== Solanum lycopersicum LOC101257502 (Importin subunit alpha) [A0A3Q7EFC3] ==

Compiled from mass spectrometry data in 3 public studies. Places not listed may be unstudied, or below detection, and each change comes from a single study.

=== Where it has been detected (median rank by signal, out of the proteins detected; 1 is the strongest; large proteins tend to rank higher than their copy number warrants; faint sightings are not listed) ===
* stamen | rank 410 of 2100 (1 study)
* leaf | rank 1300 of 2100 (1 study)

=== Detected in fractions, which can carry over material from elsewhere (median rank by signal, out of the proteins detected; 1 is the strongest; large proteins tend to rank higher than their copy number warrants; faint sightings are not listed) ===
* phloem exudate | rank 420 of 1900 (1 study)